# Taurochenodeoxycholic acid

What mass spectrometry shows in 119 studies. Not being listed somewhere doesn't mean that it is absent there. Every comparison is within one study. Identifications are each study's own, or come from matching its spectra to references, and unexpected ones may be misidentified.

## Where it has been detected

  blood plasma (Homo sapiens): 21 studies
  blood serum (Homo sapiens): 16 studies
  blood serum (Mus musculus): 10 studies
  blood plasma (Mus musculus): 9 studies
  feces (Homo sapiens): 8 studies
  liver (Mus musculus): 7 studies
  feces (Mus musculus): 7 studies
  cecal contents (Mus musculus): 7 studies
  small intestine contents (Mus musculus): 3 studies
  liver (Rattus norvegicus): 3 studies
  feces (microbial community with Homo sapiens): 3 studies
  blood serum (Canis lupus familiaris): 2 studies
  blood (Homo sapiens): 2 studies
  blood plasma (Macaca mulatta): 2 studies
  blood plasma (Rattus norvegicus): 2 studies
  blood serum (Bos taurus): 1 study
  feces (Callithrix jacchus): 1 study
  MDCK cells (Canis lupus familiaris): 1 study
  cecum (Gallus gallus): 1 study
  cecum (Gallus gallus with Campylobacter jejuni): 1 study
  duodenum (Homo sapiens with microbial community): 1 study
  jejunum (Homo sapiens with microbial community): 1 study
  breast milk (Homo sapiens): 1 study
  colon mucosa (Homo sapiens): 1 study
  blood serum (Homo sapiens with Plasmodium falciparum): 1 study
  liver (Homo sapiens): 1 study
  small intestine lumen (Homo sapiens): 1 study
  stool (Homo sapiens): 1 study
  xenograft tumor (Homo sapiens with Mus musculus): 1 study
  cerebrospinal fluid (Homo sapiens): 1 study
  lung (Macaca mulatta): 1 study
  trachea (Macaca mulatta): 1 study
  gut contents (Mus musculus): 1 study
  placenta (Mus musculus): 1 study
  lung (Mus musculus): 1 study
  ileum (Mus musculus): 1 study
  cecal contents (Mus musculus with Clostridioides difficile): 1 study
  cecal contents (Mus musculus with Bacteroides thetaiotaomicron with Collinsella aerofaciens with Eubacterium rectale with Parabacteroides distasonis with Edwardsiella tarda): 1 study
  cecal contents (Mus musculus with Bacteroides thetaiotaomicron with Collinsella aerofaciens with Eubacterium rectale with Parabacteroides distasonis with Edwardsiella tarda with Clostridium sporogenes): 1 study
  cecal contents (Mus musculus with Bacteroides thetaiotaomicron): 1 study
  cecal contents (Mus musculus with Clostridium sporogenes): 1 study
  cecal contents (Mus musculus with Anaerostipes sp.): 1 study
  cecal contents (Mus musculus with Citrobacter portucalensis): 1 study
  feces (Mus musculus with Bacteroides thetaiotaomicron with Collinsella aerofaciens with Eubacterium rectale with Parabacteroides distasonis with Edwardsiella tarda with Clostridium sporogenes): 1 study
  feces (Mus musculus with Bacteroides thetaiotaomicron): 1 study
  feces (Mus musculus with Clostridium sporogenes): 1 study
  feces (Mus musculus with Anaerostipes sp.): 1 study
  feces (Mus musculus with Citrobacter portucalensis): 1 study
  blood serum (Mus musculus with Citrobacter portucalensis): 1 study
  blood plasma (Mus musculus with Plasmodium chabaudi): 1 study
  heart (Mus musculus): 1 study
  cecum (Mus musculus with Escherichia coli): 1 study
  cultured kidney cells (Mus musculus): 1 study
  colon contents (Mus musculus): 1 study
  small intestine (Mus musculus): 1 study
  cecal contents (Mus musculus with Lactiplantibacillus plantarum): 1 study
  kidney (Mus musculus): 1 study
  colon mucosa (Mus musculus): 1 study
  proximal small intestine contents (Mus musculus): 1 study
  mid small intestine contents (Mus musculus): 1 study
  distal small intestine contents (Mus musculus): 1 study
  feces (Mus musculus with Limosilactobacillus reuteri): 1 study
  liver tumor (Mus musculus): 1 study
  gallbladder (Mus musculus): 1 study
  intestine (Mus musculus): 1 study
  rumen fluid (Ovis aries): 1 study
  amniotic fluid (Rattus norvegicus): 1 study
  cecum (Rattus norvegicus): 1 study
  blood serum (Rattus norvegicus): 1 study
  right ventricle (Rattus norvegicus): 1 study
  lung (Rattus norvegicus): 1 study
  kidney (Rattus norvegicus): 1 study
  heart (Rattus norvegicus): 1 study
  blood plasma (Tamiasciurus hudsonicus): 1 study

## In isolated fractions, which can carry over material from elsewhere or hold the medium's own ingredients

  breast milk, fat fraction (Homo sapiens): 1 study
  breast milk, skim fraction (Homo sapiens): 1 study
  HEC-1-A cells, culture medium (Streptococcus pyogenes with Homo sapiens): 1 study

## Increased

  day 9 (after antibiotics and bowel purge) vs baseline, on omnivore diet — blood plasma of healthy adult volunteers — 2.7x (n=10)
  intestinal Fgf15 knockout vs control, both with sham surgery — blood plasma of male intestine-specific Fgf15 knockout mice on a high-fat diet vs blood plasma of male control mice on a high-fat diet — 4.3x (n=5)
  Plasmodium chabaudi infection vs uninfected — plasma of female NZO/HILtJ mice — 2.6x (n=10)
  long-chain triglyceride ketogenic diet vs control diet — plasma of mice bearing A375 human melanoma xenografts — 2.7x (n=11)
  LCT-MCT ketogenic diet vs control diet — plasma of mice bearing A375 human melanoma xenografts — 3.1x (n=10)
  LCT-MCT ketogenic diet vs control diet — plasma of mice bearing WM3000 human melanoma xenografts — 6.4x (n=12)
  long-chain triglyceride ketogenic diet vs control diet — plasma of mice bearing WM3311 human melanoma xenografts — 7.7x (n=10); this study has 3 more such comparisons
  Dp16 vs wild type, males — plasma of adult male mice — 25x (n=5)
  high-fat diet vs control diet, in Dp16 mice — plasma of male and female mice — 11x (n=10)
  Dp16 vs wild type, both on high-fat diet — plasma of male and female mice — 20x (n=13)
  antibiotic cocktail vs normal drinking water, both exposed to air — serum of adult male C57BL/6J mice — 4.2x (n=7)
  Plasmodium falciparum malaria vs before infection — serum of children — 2.4x (n=99)
  chronic 10% CCl4 vs olive oil control — serum of adult mice — 2.5x (n=6)
  acute 1% CCl4 (single dose) vs olive oil control — serum of adult mice — 8.6x (n=6)
  acute 5% CCl4 (single dose) vs olive oil control — serum of adult mice — 7.2x (n=6)
  high-fat diet (placebo water) vs chow diet — cecal contents of 129S6/SvEvTac mice — 6.1x (n=4)
  high-fat diet (placebo water) vs chow diet — cecal contents of C57BL/6J mice — 15x (n=3)
  metronidazole vs placebo, both on high-fat diet — cecal contents of C57BL/6J mice — 6.8x (n=4)
  vancomycin vs placebo, both on high-fat diet — cecal contents of C57BL/6J mice — 4.5x (n=4)
  amoxicillin vs vehicle — luminal contents of the cecum of C57BL/6 mice — 4.8x (n=6)
  cefoperazone vs vehicle — cecum contents of mice — 6.7x (n=5)
  antibiotic cocktail vs no antibiotics, in diet-induced obesity — cecum of male Wistar rats — 4.9x (n=6)
  cefoperazone vs vehicle — colon contents of mice — 4.6x (n=5)
  amoxicillin vs vehicle — luminal contents of the distal small intestine of C57BL/6 mice — 7.7x (n=6)
  Crohn's disease vs non-IBD controls — human stool samples — 6.1x (n=56)
  ulcerative colitis vs non-IBD controls — human stool samples — 2.3x (n=56)
  exclusive enteral nutrition diet vs omnivore diet — stool of healthy adult volunteers — 8x (n=10)
  Clostridium sporogenes mono-colonization vs germ-free — feces of adult male Swiss Webster mice — 2x (n=4)
  Citrobacter portucalensis mono-colonization vs germ-free — feces of adult male Swiss Webster mice — 2.3x (n=8)
  2% cholestyramine diet vs control diet, day 14 — feces of female C57BL/6 mice — 20x (n=6)
  2% cholestyramine diet vs control diet, day 21 — feces of female C57BL/6 mice — 220x (n=6)
  2% cholestyramine diet vs control diet, day 28 — feces of female C57BL/6 mice — 170x (n=6)
  cefoperazone vs vehicle — ileum contents of mice — 1.5x (n=5)
  cefoperazone vs vehicle — jejunum contents of mice — 2.1x (n=5)
  21 days vs 7 days after birth — liver of C57BL/6 mice — 3.2x (n=5)
  amoxicillin vs vehicle — luminal contents of the mid small intestine of C57BL/6 mice — 3.6x (n=6)
  amoxicillin vs untreated, both on standard chow — small intestinal contents of adult female C57BL/6 mice — 1.9x (n=12)
  cefoperazone vs vehicle — stool of mice — 3x (n=5)

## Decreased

  low-dose glucagon infusion 4 h vs before infusion — blood plasma of healthy adults with overweight or obesity — 2.3x (n=11)
  3 h after moderate-intensity exercise vs before exercise — blood plasma of untrained adult men in the moderate-intensity exercise arm — 4.2x (n=9)
  3 h after sprint-interval exercise vs before exercise — blood plasma of untrained adult men in the sprint-interval exercise arm — 3.3x (n=10)
  nitrite-containing frankfurter vs nitrite-free sausage diet — serum of female Apc Min/+ mice — 2x (n=9)
  30 h after C. difficile challenge vs before challenge — cecal content of cefoperazone-treated adult C57BL/6 mice — 6.1x (n=7)
  conventional microbiota vs germ-free — cecal contents of adult male Swiss Webster mice — 3.6x (n=3)
  after vs before fecal microbiota transplant, recurrent C. difficile infection — human feces — 9.6x (n=12)
  after fecal microbiota transplant vs before — feces of patients with recurrent Clostridioides difficile infection — 18x (n=3)
  conventional microbiota vs germ-free — feces of adult male Swiss Webster mice — 140x (n=3)
  centenarians vs young adults (21-55 years) — feces of healthy adult humans — 7.4x (n=48)
  centenarians vs elderly (85-89 years) — feces of healthy adult humans — 4x (n=108)
  age 2 months vs birth — feces of infants and young children — 55x (n=40)
  age 6 months vs birth — feces of infants and young children — 56x (n=40)
  age 24 months vs birth — feces of infants and young children — 20x (n=40)
  specific-pathogen-free microbiota vs germ-free — feces of adult C57BL/6 mice — 32x (n=6)
  chronic 1% CCl4 vs olive oil control — liver of mice — 2.3x (n=6)
  chronic 5% CCl4 vs olive oil control — liver of mice — 3.1x (n=6)
  chronic 10% CCl4 vs olive oil control — liver of mice — 3.1x (n=6)
  hepatocyte TCF7L2 DNA-binding domain deletion vs wild type, both on a choline-deficient high-fat diet — liver of mice — 2.4x (n=8)
  cholic acid supplemented chow vs standard chow, no antibiotic — small intestinal contents of adult female C57BL/6 mice — 2.6x (n=12)
  cholic acid supplemented chow vs standard chow, both with amoxicillin — small intestinal contents of adult female C57BL/6 mice — 2.4x (n=12)